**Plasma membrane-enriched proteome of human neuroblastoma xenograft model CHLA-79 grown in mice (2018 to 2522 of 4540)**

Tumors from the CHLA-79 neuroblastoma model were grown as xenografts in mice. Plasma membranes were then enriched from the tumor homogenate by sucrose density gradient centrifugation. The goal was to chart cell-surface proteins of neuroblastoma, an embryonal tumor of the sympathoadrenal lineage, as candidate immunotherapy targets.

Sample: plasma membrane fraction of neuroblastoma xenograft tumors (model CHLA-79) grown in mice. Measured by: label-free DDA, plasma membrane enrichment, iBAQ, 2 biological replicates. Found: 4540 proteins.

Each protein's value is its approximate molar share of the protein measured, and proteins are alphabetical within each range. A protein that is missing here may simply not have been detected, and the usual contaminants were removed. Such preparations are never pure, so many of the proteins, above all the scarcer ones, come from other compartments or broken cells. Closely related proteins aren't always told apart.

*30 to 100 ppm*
gene_name	known_location
ACTN1	cytoplasm and cytoskeleton
ADAM17	cell membrane
AHCYL1	endoplasmic reticulum and cytoplasm
ALG10B/ALG10	endoplasmic reticulum
APPL1	early endosome membrane and nucleus
CBS	cytoplasm and nucleus
CSNK1A1	cytoplasm and cytoskeleton
DAGLB	cell membrane
DCLK2	cytoplasm and cytoskeleton
DCTN4	cytoplasm and cytoskeleton
DCUN1D1	nucleus and cytoplasm
DOLPP1	endoplasmic reticulum
DYNC1LI1	cytoplasm and chromosome
EIF4EBP2	cytoplasm and nucleus
ELAVL3	
EPS15L1	cell membrane and nucleus
FUBP1	nucleus
GSK3B	cytoplasm and nucleus
GTPBP1	cytoplasm
HEXA	lysosome
HMGA1	nucleus and chromosome
IDI1	peroxisome
ISOC1	
KLC2	cytoplasm and cytoskeleton
KPNA6/KPNA5	
LACTB2	mitochondrion
LRPAP1	rough endoplasmic reticulum lumen and endoplasmic reticulum
LZIC	
MAN2B1	lysosome
MCOLN1	late endosome membrane and lysosome
NCALD	
NCBP1	nucleus and cytoplasm
NCSTN	membrane and cytoplasmic vesicle membrane
NPM3	nucleus and nucleolus
NUP58	nucleus and nuclear pore complex
P3H1	endoplasmic reticulum and secreted
PDCD10	cytoplasm and Golgi
PGM1	cytoplasm
PICK1	cytoplasm and perinuclear region
PLXNA2	cell membrane
PNPLA6	endoplasmic reticulum
POLR1C	nucleus and nucleolus
PPP2CB	cytoplasm and nucleus
PPP4C	cytoplasm and nucleus
RAB9A	cell membrane and endoplasmic reticulum
RFC2	nucleus
RINT1	cytoplasm and endoplasmic reticulum
RNF170	endoplasmic reticulum
RPS23	cytoplasm and cytosol
SLC16A3	cell membrane and basolateral cell membrane
SLC38A9	lysosome and late endosome membrane
SMARCAD1	nucleus and chromosome
SNX4	early endosome membrane
SPRYD7	
STK11IP	cytoplasm
STRIP1	cytoplasm
STRN	cytoplasm and membrane
TENM3	cell membrane and cell projection
TIMM8B	mitochondrion
TMPPE	membrane
TRAPPC2L	cytoplasm and perinuclear region
TWF2	cytoplasm and cytoskeleton
UQCRQ	mitochondrion
ZDHHC6	endoplasmic reticulum

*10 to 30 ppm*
gene	known_location
AAGAB	cytoplasm and cytosol
ABCA2	endosome membrane and lysosome
ABCB7	mitochondrion
ABCF2	
ABHD14A	cytoplasm and membrane
ABHD14B	cytoplasm and nucleus
ABHD16A	membrane
ACBD3	Golgi and mitochondrion
ACTR3B	cytoplasm and cytoskeleton
ADCYAP1R1	cell membrane
ADISSP	secreted
ALG9	endoplasmic reticulum
ANKLE2	endoplasmic reticulum
ANTXR2	cell membrane and endoplasmic reticulum
ANXA3	
AP2S1	cell membrane and membrane
AP3D1	cytoplasm and Golgi
APLP2	cell membrane and nucleus
APOOL	mitochondrion
APRT	cytoplasm
ARFGAP1	cytoplasm and Golgi
ARFIP1	Golgi
ARHGEF2	cytoplasm and cytoskeleton
ARL2	mitochondrion and cytoplasm
ARMCX1	mitochondrion
ASAH1	lysosome and secreted
ASIC4	cell membrane
ATG3	cytoplasm
ATG4B	cytoplasm and cytosol
ATXN7L3B	cytoplasm
B4GAT1	Golgi
BARGIN/SH3BP1	cell membrane and cytoplasm
BCAS2	nucleus and nucleolus
BCCIP	nucleus and cytoplasm
BCL2	mitochondrion and nucleus
BDH2	cytoplasm
BORCS7	lysosome
BPNT1	
BTF3L4	
BZW1	
C1orf21	
C2CD2L	endoplasmic reticulum and cell membrane
C2CD5	cytoplasmic vesicle membrane and cytoplasm
CAB39	cytoplasm
CACNB1	cell membrane and sarcolemma
CADM4	membrane
CAPNS1	cytoplasm and cell membrane
CBARP	cytoplasmic vesicle and secretory vesicle
CBX3	nucleus
CCDC22	endosome and cytoplasm
CCDC28B	cytoplasm and cytoskeleton
CCNYL1	cell membrane
CCZ1/CCZ1B	lysosome
CD276	membrane
CD320	cell membrane
CD99L2	cell membrane and cell junction
CEP44	cytoplasm and cytoskeleton
CEP97	cytoplasm and cytoskeleton
CERS6	endoplasmic reticulum
CHLSN	secreted
CHRNA3	synaptic cell membrane and cell membrane
CIAPIN1	cytoplasm and nucleus
CLASP1	cytoplasm and cytoskeleton
CLCN5	Golgi and endosome membrane
CLCN6	late endosome membrane
CLN8	endoplasmic reticulum
CLPB	mitochondrion
CLSTN3	postsynaptic cell membrane and endoplasmic reticulum
CLVS2	Golgi and cytoplasmic vesicle
CNN3	
CNOT1	cytoplasm and p-body
CNOT3	cytoplasm and nucleus
CNOT9	nucleus and cytoplasm
COA3	mitochondrion
COASY	cytoplasm and mitochondrion
COG6	Golgi
COMMD3	cytoplasm and nucleus
CORO1B	cytoplasm and cytoskeleton
COX7A2L	mitochondrion
CP	secreted
CPLX2	cytoplasm and cytosol
CPOX	mitochondrion
CPVL	
CRACR2A	cytoplasm and cytoskeleton
CSK	cytoplasm and cell membrane
CSNK1G1	cytoplasm
CTBP1	cytoplasm and nucleus
CTBP2	nucleus and synapse
CTNNBL1	nucleus and cytoplasm
CTTN	cytoplasm and cytoskeleton
CUL1	
CXorf49	
CXXC1	nucleus
CYFIP1	cytoplasm and perinuclear region
CYP7B1	endoplasmic reticulum and microsome membrane
DCLK1	
DCTN5	cytoplasm and cytoskeleton
DDAH1	
DDX17	nucleus and nucleolus
DDX18	nucleus and nucleolus
DDX42	cytoplasm and nucleus
DEPTOR	lysosome
DERA	cytoplasm and cytoplasmic granule
DES	cytoplasm and myofibril
DHX15	nucleus and nucleolus
DIS3	cytoplasm and nucleus
DLAT	mitochondrion
DNAJA4	membrane
DNAJB6	cytoplasm and perinuclear region
DNAJC8	nucleus
DNAJC9	nucleus and cytoplasm
DNASE1L1	endoplasmic reticulum
DPY19L1	endoplasmic reticulum
DPY19L3	endoplasmic reticulum
DPY30	nucleus and Golgi
DRAM2	lysosome and photoreceptor inner segment
DTNA	cytoplasm and synapse
EBNA1BP2	nucleus and nucleolus
ECI2	mitochondrion and peroxisome
EDC3	cytoplasm and p-body
EFR3B	cell membrane and cytoplasm
EIF2B2	cytoplasm and cytosol
EIF3E	cytoplasm and nucleus
EIF4G2	
EIF5B	cytoplasm
ELAPOR2	cell membrane
ELOVL6	endoplasmic reticulum
ELP1	cytoplasm and nucleus
EMILIN1	secreted and extracellular space
ERCC1	nucleus and cytoplasm
ERG28	endoplasmic reticulum
ERLEC1	endoplasmic reticulum
EWSR1	nucleus and cytoplasm
EXD2	mitochondrion and nucleus
EXOC1	midbody and midbody ring
EXOC3	cytoplasm and perinuclear region
EXOC7	cytoplasm and cytosol
EXOC8	cytoplasm and perinuclear region
EXOSC5	nucleus and nucleolus
F3	membrane and secreted
FAM118B	nucleus and cajal body
FBXO7	cytoplasm and nucleus
FLNA	cytoplasm and cell cortex
FNTA	
FSD1	cytoplasm and cytoskeleton
FSD1L	
FUS	nucleus
GALNT11	Golgi
GATD3	mitochondrion
GEMIN2	nucleus and gem
GEMIN6	nucleus and nucleoplasm
GLA	lysosome
GLCE	Golgi
GLRX	cytoplasm
GLUL	cytoplasm and cytosol
GMPR2	
GMPS	cytoplasm and cytosol
GNPTG	secreted and Golgi
GOLGA7B	cell membrane and Golgi
GON7	nucleus
GORASP2	Golgi and endoplasmic reticulum
GOT2	mitochondrion and cell membrane
GPC5	cell membrane and secreted
GPN3	
GPX1	cytoplasm and mitochondrion
GRAMD4	mitochondrion and endoplasmic reticulum
GSK3A	
GSTT2B/GSTT2	cytoplasm and cytosol
GTF2F1	nucleus
GTF3C4	nucleus
GTF3C5	nucleus
H1-10	nucleus and chromosome
HACL1	peroxisome
HAT1	nucleus and mitochondrion
HDLBP	cytoplasm and nucleus
HEATR6	
HEXB	lysosome and cytoplasmic vesicle
HNRNPAB	nucleus and cytoplasm
HNRNPDL	nucleus and cytoplasm
HSP90AB4P	cytoplasm
HTRA2	mitochondrion and endoplasmic reticulum
HVCN1	cell membrane and apical cell membrane
ICA1	cytoplasm and cytosol
ICMT	endoplasmic reticulum
IDH3B	mitochondrion
IL13RA2	cell membrane
ILK	cell junction and focal adhesion
ITGA1	membrane
ITGA3	cell membrane and cell projection
ITGA6	cell membrane
ITPR1	endoplasmic reticulum and cytoplasmic vesicle
JPT1	nucleus and cytoplasm
KATNAL1	cytoplasm and cytoskeleton
KCNH2	cell membrane
KDM1A	nucleus and chromosome
KLC4	cytoplasm and cytoskeleton
LASP1	cytoplasm and cell cortex
LHFPL2	membrane
LIPA	lysosome
LMBR1	membrane
LMTK2	membrane
LNPEP	cell membrane and secreted
LPCAT3	endoplasmic reticulum
LRCH4	cell membrane
LTBR	membrane
LUC7L2	nucleus and nucleoplasm
LUC7L3	nucleus
MACROH2A2	nucleus and chromosome
MAD2L1	nucleus and chromosome
MAGEA9	
MAGT1	cell membrane and endoplasmic reticulum
MANEAL	Golgi
MAP2K6	nucleus and cytoplasm
MAP4	cytoplasm and cytoskeleton
MAPK3	cytoplasm and nucleus
MATR3	nucleus
MBOAT2	endoplasmic reticulum
MCAM	membrane
MCM5	nucleus and chromosome
MCU	mitochondrion
MFSD10	nucleus and cell membrane
MGRN1	early endosome and cytoplasm
MIX23	
MMS19	nucleus and cytoplasm
MORF4L1	nucleus
MPP1	cell membrane and cell projection
MPP3	cell membrane and apical cell membrane
MRPL15	mitochondrion
MRPL16	mitochondrion
MRPL17	mitochondrion
MRPL18	mitochondrion
MRPL21	mitochondrion
MRPL23	mitochondrion
MRPL37	mitochondrion
MRPS14	mitochondrion
MSI2	cytoplasm
MTURN	cytoplasm
MVB12B	endosome and late endosome membrane
NACA	cytoplasm and nucleus
NACAD	cytoplasm and nucleus
NCAM2	cell membrane
NDUFAF2	mitochondrion
NDUFAF4	mitochondrion and membrane
NDUFV3	mitochondrion
NECAP1	cytoplasmic vesicle and clathrin-coated vesicle membrane
NEGR1	cell membrane
NIPA2	cell membrane and early endosome
NIT2	cytoplasm
NME3	mitochondrion and cytoplasm
NMNAT2	Golgi and cytoplasmic vesicle membrane
NMT1	cytoplasm and cytosol
NOP56	nucleus and nucleolus
NOP58	nucleus and nucleolus
NSG2	membrane and Golgi
NT5DC2	cytoplasm
NTPCR	
NUDT2	
NUDT21	nucleus and cytoplasm
NUP133	nucleus and nuclear pore complex
NUP54	nucleus and nuclear pore complex
NUP88	nucleus and nuclear pore complex
OAS1	cytoplasm and mitochondrion
OLA1	cytoplasm and nucleus
OSBP	cytoplasm and cytosol
P3H3	endoplasmic reticulum
PCDHB3	cell membrane
PDGFRA	cell membrane and cell projection
PDHB	mitochondrion
PDLIM3	cytoplasm and myofibril
PEDS1	endoplasmic reticulum
PEX3	peroxisome
PFKL	cytoplasm
PGP	
PGS1	mitochondrion
PHYHIPL	
PIGQ	membrane
PIN4	nucleus and nucleolus
PITPNA	cytoplasm and nucleus
PLBD2	lysosome
PLD2	cell membrane
PLIN3	lipid droplet and endosome membrane
PLPBP	
PLPPR2	membrane
PLTP	secreted and nucleus
PMM2	cytoplasm
POLDIP3	nucleus and cytoplasm
POLR2E	nucleus and nucleolus
POMGNT1	Golgi
POMGNT2	endoplasmic reticulum
PPFIA1	cytoplasm and cell cortex
PPFIA2	cytoplasm and cell surface
PPFIA3	cytoplasm and cytoplasmic vesicle
PPID	cytoplasm and nucleus
PPIL3	
PPM1B	cytoplasm and cytosol
PPP1CA	cytoplasm and nucleus
PPP1R8	nucleus and cytoplasm
PPP1R9B	cytoplasm and cytoskeleton
PPP6C	mitochondrion and cytoplasm
PPP6R1	cytoplasm
PRKAA1	cytoplasm and nucleus
PRKACB	cytoplasm and cell membrane
PRLHR	cell membrane
PRPSAP2	
PRRT4	membrane
PRSS56	
PRTFDC1	
PRUNE1	cytoplasm and nucleus
PSIP1	nucleus
PSMD8	
PSMD9	
PSMG1	cytoplasm and endoplasmic reticulum
PTDSS1	endoplasmic reticulum
PTPN23	nucleus and cytoplasm
PTRHD1	
PURA	nucleus
PUS7	nucleus
PXYLP1	Golgi
RAB23	cell membrane and cytoplasm
RAB30	membrane and Golgi
RAB36	Golgi
RAB39A	cell membrane and cytoplasmic vesicle
RAB4A	membrane and cytoplasm
RAB4B	cell membrane and early endosome membrane
RABIF	
RAVER1	nucleus and cytoplasm
RBBP6	nucleus and nucleolus
RBBP9	
RBM8A	nucleus and cytoplasm
RBMX	nucleus
RCC1	nucleus and chromosome
RET	cell membrane and endosome membrane
RGMB	cell membrane and membrane raft
RHOT1	mitochondrion
RMC1	lysosome and late endosome membrane
RNASEH2C	nucleus
RNF150	membrane
RNF167	lysosome and endosome membrane
RNF7	cytoplasm and nucleus
RNFT2	membrane
RRAGB	cytoplasm and lysosome
RRM1	cytoplasm
RSU1	
RUNDC1	
S100A6	nucleus and cytoplasm
S100A9	secreted and cytoplasm
SART3	nucleus and nucleoplasm
SCFD2	
SEC31A	cytoplasm and cytoplasmic vesicle
SEH1L	chromosome and centromere
SEL1L	endoplasmic reticulum
SEPHS1	cell membrane and nucleus
SERPING1	secreted
SF3B1	nucleus
SF3B6	nucleus
SIL1	endoplasmic reticulum
SLC25A17	cytoplasm and peroxisome
SLC25A20	mitochondrion
SLC27A3	mitochondrion
SLC35B4	endoplasmic reticulum
SLC37A3	endoplasmic reticulum and lysosome
SLC37A4	endoplasmic reticulum
SLC38A1	cell membrane
SLC38A10	membrane
SMARCB1	nucleus
SMC2	nucleus and cytoplasm
SMN1	nucleus and gem
SMU1	cytoplasm and nucleus
SNTB2	membrane and cytoplasmic vesicle
SNX12	membrane
SNX17	cytoplasm and early endosome
SNX6	early endosome and early endosome membrane
SRSF2/SRSF8	nucleus and nucleoplasm
STAM	cytoplasm and early endosome membrane
STARD3NL	late endosome membrane
STAU1	cytoplasm and rough endoplasmic reticulum
STIM1	cell membrane and endoplasmic reticulum
STRN4	cytoplasm
STUB1	cytoplasm and nucleus
STX17	endoplasmic reticulum and smooth endoplasmic reticulum membrane
STX18	endoplasmic reticulum and Golgi
STX3	apical cell membrane and nucleus
STXBP5	cytoplasm and cell membrane
SUB1	nucleus
SUGP2	nucleus
SUMF2	endoplasmic reticulum
SYMPK	cytoplasm and cytoskeleton
TAGLN	cytoplasm
TBL2	
TFCP2	nucleus
TGOLN2	cell membrane and Golgi
THBS3	
TIGAR	cytoplasm and nucleus
TLE5	nucleus
TMA16	nucleus
TMEM120B	nucleus
TMEM181	membrane
TMEM237	membrane and cell projection
TMEM59L	Golgi
TMEM65	cell membrane and mitochondrion
TMEM94	endoplasmic reticulum
TMX2	endoplasmic reticulum and mitochondrion
TOP1	nucleus and nucleolus
TOR2A	endoplasmic reticulum
TP53BP1	nucleus and chromosome
TPM1	cytoplasm and cytoskeleton
TRAM1L1	endoplasmic reticulum
TRAPPC3	Golgi and endoplasmic reticulum
TRIM4	cytoplasm
TRIM59	endoplasmic reticulum
TSPAN7	membrane
TUBGCP3	cytoplasm and cytoskeleton
TXNDC15	cell projection and cilium membrane
TYW1	
UBE2J1	endoplasmic reticulum
UBXN6	cytoplasm and cytosol
UBXN7	nucleus
USP11	nucleus and cytoplasm
USP29	cytoplasm and perinuclear region
USP46	cytoplasm
VAMP8	lysosome and early endosome membrane
VASN	membrane and secreted
VCL	cell membrane and cell junction
VEZT	cell membrane and cell projection
VKORC1L1	endoplasmic reticulum
VPS26C	endosome
VPS33A	cytoplasmic vesicle and late endosome membrane
VPS36	cytoplasm and endosome
VTI1A	cytoplasmic vesicle and Golgi
WARS1	cytoplasm
WASF1	cytoplasm and cytoskeleton
XRN2	nucleus and nucleolus
YIPF5	endoplasmic reticulum and Golgi
ZC3HAV1	cytoplasm and nucleus
ZDHHC17	Golgi and cytoplasmic vesicle membrane
ZDHHC20	Golgi and cell membrane
ZDHHC7	Golgi
ZNF428	
ZNF512	nucleus
ZNRD2	cytoplasm
ZPR1	nucleus and nucleolus